**PA2831 – Peptidase M14 domain-containing protein in Pseudomonas aeruginosa**

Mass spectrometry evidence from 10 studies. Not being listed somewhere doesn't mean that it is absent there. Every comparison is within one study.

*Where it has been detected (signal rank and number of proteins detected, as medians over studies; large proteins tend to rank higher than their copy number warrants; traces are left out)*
- cultured cells: no. 1100 of 3100 (8 studies, middle half 910 to 1400)
- cultured cells (Pseudomonas aeruginosa with Pseudomonas phage WCHPA-P1): no. 1200 of 3400 (1 study)
- cultured cells (Pseudomonas aeruginosa with Pseudomonas phage phiKZ): no. 1200 of 3000 (2 studies, 880 to 1400)
- intracellular in epithelial cells (Pseudomonas aeruginosa with Homo sapiens): no. 2700 of 4200 (1 study)

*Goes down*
- Pseudomonas aeruginosa clinical isolate LESB58 grown in cation-adjusted Mueller-Hinton broth; carbenicillin (4 h) vs untreated 4 h control: 1.7× (n=4)